cdc12 (Cell division control protein 12) in Schizosaccharomyces pombe

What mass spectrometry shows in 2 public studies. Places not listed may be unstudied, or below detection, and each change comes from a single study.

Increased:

- phosphate-free medium for 12 h vs before starvation, in Schizosaccharomyces pombe whole-cell lysates: 1.7x
- phosphate-free medium for 24 h vs before starvation, in Schizosaccharomyces pombe whole-cell lysates: 2.5x
- phosphate starvation for 12 h vs phosphate-replete medium, in culture medium of Schizosaccharomyces pombe cells grown in defined synthetic medium for 12 h: 1.6x (n=3)